TASOR – Transcription activation suppressor in Chlorocebus sabaeus

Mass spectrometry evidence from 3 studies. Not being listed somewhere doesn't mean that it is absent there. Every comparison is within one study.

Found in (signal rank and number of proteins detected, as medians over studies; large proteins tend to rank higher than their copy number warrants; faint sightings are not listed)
* Vero E6 cells [rank 1900 of 5100 (2 studies, 1700 to 2100)]
* Vero E6 cells (Chlorocebus sabaeus with Severe acute respiratory syndrome coronavirus 2) [rank 1900 of 5200 (2 studies, 1700 to 2100)]
* COS-7 cells [rank 3000 of 7900 (1 study)]